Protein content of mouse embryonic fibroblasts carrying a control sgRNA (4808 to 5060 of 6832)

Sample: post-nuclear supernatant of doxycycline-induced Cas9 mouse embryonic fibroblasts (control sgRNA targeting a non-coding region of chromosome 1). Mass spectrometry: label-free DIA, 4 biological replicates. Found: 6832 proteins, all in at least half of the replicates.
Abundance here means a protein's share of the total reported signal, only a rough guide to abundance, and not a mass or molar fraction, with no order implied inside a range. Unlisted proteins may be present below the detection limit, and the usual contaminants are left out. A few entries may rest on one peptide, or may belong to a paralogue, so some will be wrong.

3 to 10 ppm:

| gene | accession |
| --- | --- |
| Aatf | Q9JKX4 |
| Adat2 | Q6P6J0 |
| Adgrg6 | Q6F3F9 |
| Adprs | Q8CG72 |
| Aff1 | O88573 |
| Ago3 | Q8CJF9 |
| Agpat4 | Q8K4X7 |
| Aifm2 | Q8BUE4 |
| Akap11 | E9Q777 |
| Akap9 | Q70FJ1 |
| Alg1 | Q921Q3 |
| Alg10b | Q3UGP8 |
| Alg14 | Q9D081 |
| Alg9 | Q8VDI9 |
| Alkbh3 | Q8K1E6 |
| Alkbh8 | Q80Y20 |
| Ankrd46 | Q8BTZ5 |
| Ap5m1 | Q8BJ63 |
| Apba3 | O88888 |
| Arb2a | Q3TNH5 |
| Arfgef1 | G3X9K3 |
| Arhgef10 | Q8C033 |
| Armcx3 | Q8BHS6 |
| Asf1b | Q9DAP7 |
| Atg16l1 | Q8C0J2 |
| Atg2b | Q80XK6 |
| Atp13a3 | Q5XF89 |
| Atp9b | P98195 |
| Bacc1 | Q9DCT6 |
| Bad | Q61337 |
| Bag1 | Q60739 |
| Bag4 | Q8CI61 |
| Bag5 | Q8CI32 |
| Bcl10 | Q9Z0H7 |
| Bcl7b | Q921K9 |
| Bfar | Q8R079 |
| Bid | P70444 |
| Bloc1s1 | O55102 |
| Braf | P28028 |
| Cab39l | Q9DB16 |
| Caskin2 | Q8VHK1 |
| Cd99 | Q8VCN6 |
| Cdan1 | Q8CC12 |
| Cdc42ep2 | Q8JZX9 |
| Cdc42ep3 | Q9CQC5 |
| Cds2 | Q99L43 |
| Cep170b | Q80U49 |
| Cep76 | Q0VEJ0 |
| Cfap36 | Q8C6E0 |
| Chd1l | Q9CXF7 |
| Chek2 | Q9Z265 |
| Ciao2a | Q9DCL2 |
| Ciao3 | Q7TMW6 |
| Cks2 | P56390 |
| Clybl | Q8R4N0 |
| Cmas | Q99KK2 |
| Col6a3 | A0A087WS16 |
| Commd1 | Q8K4M5 |
| Crip2 | Q9DCT8 |
| Crtc2 | Q3U182 |
| Csf1 | P07141 |
| Custos | Q3UY34 |
| Cwc25 | Q9DBF7 |
| Daam1 | Q8BPM0 |
| Dab2ip | Q3UHC7 |
| Ddrgk1 | Q80WW9 |
| Ddx10 | Q80Y44 |
| Ddx51 | Q6P9R1 |
| Dhx40 | Q6PE54 |
| Dhx57 | Q6P5D3 |
| Dlc1 | Q9R0Z9 |
| Dna2 | Q6ZQJ5 |
| Dse | Q8BLI4 |
| Dtd1 | Q9DD18 |
| Dtnbp1 | Q91WZ8 |
| Eef1akmt2 | Q9D853 |
| Eif1ad | Q3THJ3 |
| Elf2 | Q9JHC9 |
| Eml3 | Q8VC03 |
| ENSEMBL:ENSBTAP00000016046 | ENSEMBL:ENSBTAP00000016046 |
| Ephb4 | P54761 |
| Ercc1 | P07903 |
| Exoc6b | A6H5Z3 |
| Fbxl20 | Q9CZV8 |
| Fbxo4 | Q8CHQ0 |
| Fdft1 | P53798 |
| Flrt3 | Q8BGT1 |
| Frmd4a | Q8BIE6 |
| Frs2 | Q8C180 |
| Fuca1 | Q99LJ1 |
| Fyco1 | Q8VDC1 |
| Fzr1 | Q9R1K5 |
| Gab1 | Q9QYY0 |
| Gamt | O35969 |
| Gatb | Q99JT1 |
| Gbp2 | Q9Z0E6 |
| Ggact | Q923B0 |
| Glce | Q9EPS3 |
| Glrx | Q9QUH0 |
| Gnpda2 | Q9CRC9 |
| Golph3l | Q8R088 |
| Gon4l | Q9DB00 |
| Gorab | Q8BRM2 |
| Gpat4 | Q8K2C8 |
| Gprasp3 | Q6PB60 |
| Gpx1 | P11352 |
| Gtpbp8 | Q9CY28 |
| Hikeshi | Q9DD02 |
| Ifi30 | Q9ESY9 |
| Igtp | Q9DCE9 |
| Il1rn | P25085 |
| Imp4 | Q8VHZ7 |
| Irak4 | Q8R4K2 |
| Jmy | Q9QXM1 |
| Kctd9 | Q80UN1 |
| Kdelr3 | Q8R1L4 |
| Kdm5c | P41230 |
| Kif14 | L0N7N1 |
| Kif3a | P28741 |
| Lancl2 | Q9JJK2 |
| Lgalsl | Q8VED9 |
| Limk2 | O54785 |
| Lix1l | Q8BQ89 |
| Lmbrd2 | Q8C561 |
| Lpcat4 | Q6NVG1 |
| Lrch1 | P62046 |
| Lrrc41 | Q8K1C9 |
| Mars2 | Q499X9 |
| Masp1 | P98064 |
| Maz | P56671 |
| Mcrs1 | Q99L90 |
| Med31 | Q9CXU1 |
| Melk | Q61846 |
| Mff | Q6PCP5 |
| Mios | Q8VE19 |
| Mrgbp | Q9DAT2 |
| Mroh1 | E0CZ22 |
| Mrpl42 | Q9CPV3 |
| Mrpl51 | Q9CPY1 |
| Mtfr1 | Q99MB2 |
| Mthfsd | Q3URQ7 |
| Nadk | P58058 |
| Nanp | Q9CPT3 |
| Ncoa5 | Q91W39 |
| Nfkbia | Q9Z1E3 |
| Notch1 | Q01705 |
| Nxf3 | Q4ZGD9 |
| Orc3 | Q9JK30 |
| Osmr | O70458 |
| Paat | Q9D2Q3 |
| Pacc1 | Q9D771 |
| Pcdh19 | Q80TF3 |
| Pde4dip | Q80YT7 |
| Pex11b | Q9Z210 |
| Pex13 | Q9D0K1 |
| Phc3 | Q8CHP6 |
| Pi4kb | Q8BKC8 |
| Pip5k1c | O70161 |
| Pithd1 | Q8BWR2 |
| Plekhg5 | Q66T02 |
| Polr3c | Q9D483 |
| Ppm1l | Q8BHN0 |
| Ppt2 | O35448 |
| Prkd1 | Q62101 |
| Prmt6 | Q6NZB1 |
| Prr11 | Q8BHE0 |
| Psrc1 | Q9D0P7 |
| Pstpip2 | Q99M15 |
| Ptdss1 | Q99LH2 |
| Ptprs | B0V2N1 |
| Ptrh1 | Q8BW00 |
| Q3TTL0 | Q3TTL0 |
| Q9CYI0 | Q9CYI0 |
| Rab31 | Q921E2 |
| Rab6b | P61294 |
| Rabep1 | O35551 |
| Rad9a | Q9Z0F6 |
| Rdh10 | Q8VCH7 |
| Rell1 | Q8K2J7 |
| Rfk | Q8CFV9 |
| Rhob | P62746 |
| Riok3 | Q9DBU3 |
| Rmdn1 | Q9DCV4 |
| Rpp40 | Q8R1F9 |
| Rrp8 | Q9DB85 |
| Rtl8b | Q9D1F0 |
| Rtn4ip1 | Q924D0 |
| Samd1 | D3YXK1 |
| Sec61a2 | Q9JLR1 |
| Setd2 | E9Q5F9 |
| Sin3b | Q62141 |
| Slc25a16 | Q8C0K5 |
| Slc25a32 | Q8BMG8 |
| Slc29a2 | Q61672 |
| Slc4a2 | P13808 |
| Slc7a2 | P18581 |
| Slc9a6 | A1L3P4 |
| Slit2 | Q9R1B9 |
| Smyd2 | Q8R5A0 |
| Smyd3 | Q9CWR2 |
| Snip1 | Q8BIZ6 |
| Snx8 | Q8CFD4 |
| Spdl1 | Q923A2 |
| Spns1 | Q8R0G7 |
| Srgap2 | Q91Z67 |
| Ssna1 | Q9JJ94 |
| Ssr2 | Q9CPW5 |
| St3gal2 | Q11204 |
| Stat5b | P42232 |
| Strada | Q3UUJ4 |
| Sufu | Q9Z0P7 |
| Syne1 | Q6ZWR6 |
| Syngr3 | Q8R191 |
| Synrg | Q5SV85 |
| Syvn1 | Q9DBY1 |
| Taf12 | Q8VE65 |
| Tbc1d22a | Q8R5A6 |
| Tbc1d23 | Q8K0F1 |
| Tbc1d9b | Q5SVR0 |
| Tbl1xr1 | Q8BHJ5 |
| Tkfc | Q8VC30 |
| Tmbim1 | Q8BJZ3 |
| Tmem168 | Q91VX9 |
| Tmf1 | B9EKI3 |
| Tnc | Q80YX1 |
| Trappc8 | A0A286YCX6 |
| Trappc9 | Q3U0M1 |
| Trim59 | Q922Y2 |
| Trmu | Q9DAT5 |
| Trub2 | Q91WG3 |
| Tsc22d4 | Q9EQN3 |
| Tspyl1 | O88852 |
| Ttf1 | Q62187 |
| Tug1 | A0A6I8MX38 |
| Tusc3 | Q8BTV1 |
| Tut1 | Q8R3F9 |
| Txndc15 | Q6P6J9 |
| Ube2b | P63147 |
| Ube2g1 | P62254 |
| Ube4a | E9Q735 |
| Ubp1 | Q811S7 |
| Uimc1 | Q5U5Q9 |
| Usp25 | P57080 |
| Vgll3 | P85442 |
| Vill | Q91YD6 |
| Wdr81 | Q5ND34 |
| Wipf2 | Q6PEV3 |
| Zdhhc17 | Q80TN5 |
| Zfpl1 | Q9DB43 |
| Znf516 | Q7TSH3 |
| Znf609 | Q8BZ47 |
| Znf668 | Q8K2R5 |
| Znhit2 | Q9QY66 |